**RPL36 – Large ribosomal subunit protein eL36 in Gallus gallus**

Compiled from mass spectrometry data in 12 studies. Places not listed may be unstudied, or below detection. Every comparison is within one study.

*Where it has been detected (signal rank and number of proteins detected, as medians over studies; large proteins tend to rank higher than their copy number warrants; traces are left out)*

- midbrain	#110 of 5800 (1 study)
- DT40 cells	#250 of 5100 (2 studies, 220 to 280)
- egg tooth	#200 of 1400 (1 study)
- brain	#490 of 6300 (1 study)
- upper beak epithelium	#250 of 1500 (1 study)
- liver	#420 of 3300 (2 studies, 410 to 430)
- bursa of Fabricius (Gallus gallus with Reticuloendotheliosis virus)	#740 of 5600 (1 study)
- skeletal muscle	#380 of 1000 (1 study)
- DF-1 cells (Gallus gallus with Infectious bursal disease virus)	#1100 of 2900 (1 study)
- breast muscle	#860 of 1300 (1 study)
- embryonic fibroblasts	#1200 of 2300 (1 study)
- DF-1 cells	#1400 of 2800 (1 study)

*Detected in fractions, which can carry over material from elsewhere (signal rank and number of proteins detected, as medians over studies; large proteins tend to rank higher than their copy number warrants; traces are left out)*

- DT40 cells, chromatin	#1500 of 5700 (1 study)

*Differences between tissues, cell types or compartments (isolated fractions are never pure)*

- migrasomes (collagen) vs cell body [Gallus gallus embryo cells]: 2-fold higher (n=3)